**Mus musculus Nalcn – Sodium leak channel NALCN**

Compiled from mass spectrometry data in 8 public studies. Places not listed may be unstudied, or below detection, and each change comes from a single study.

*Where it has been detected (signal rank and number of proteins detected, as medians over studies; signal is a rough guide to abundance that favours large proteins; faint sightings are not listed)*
cortical GFP-negative cells; no. 2700 of 4700 (1 study)
striatum; no. 4000 of 8800 (1 study)
hippocampus; no. 4800 of 8400 (1 study)
cerebral cortex; no. 5200 of 8600 (1 study)
brain; no. 5900 of 9700 (2 studies, 5300 to 6500)

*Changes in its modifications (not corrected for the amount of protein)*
S803 phosphorylation (Q8BXR5): cultured hippocampal neurons from mouse embryos (DIV21) | high KCl (56 mM, 5 min) vs low KCl (5.6 mM, 5 min) | 2.3× higher (n=4)
S803 phosphorylation (Q8BXR5): hippocampus of adult male C57BL/6N mice | pilocarpine-induced status epilepticus vs mock treatment, both 4 h after, diazepam given to both | 1.6× lower (n=4)